Gallus gallus NDUFS2 (NADH dehydrogenase [ubiquinone] iron-sulfur protein 2, mitochondrial) [A0A8V1AEY5]

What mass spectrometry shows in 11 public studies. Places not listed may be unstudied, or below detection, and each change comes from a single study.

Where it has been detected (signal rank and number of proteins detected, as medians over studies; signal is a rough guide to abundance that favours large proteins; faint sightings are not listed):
* chondrogenic micromass culture | no. 800 of 5900 (1 study)
* liver | no. 640 of 3300 (2 studies, 510 to 770)
* midbrain | no. 1100 of 5800 (1 study)
* DT40 cells | no. 1200 of 5100 (2 studies, 960 to 1400)
* brain | no. 1300 of 6300 (1 study)
* embryonic fibroblasts | no. 810 of 2300 (1 study)
* bursa of Fabricius (Gallus gallus with Reticuloendotheliosis virus) | no. 1400 of 5600 (1 study)

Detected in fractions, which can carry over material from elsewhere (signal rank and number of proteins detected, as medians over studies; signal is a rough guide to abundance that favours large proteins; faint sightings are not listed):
* pectoralis major muscle, sarcoplasmic reticulum | no. 180 of 1700 (1 study)

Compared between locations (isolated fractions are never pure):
* migrasomes (trypsin) vs cell body [Gallus gallus embryo cells]: 1.9x higher (n=2)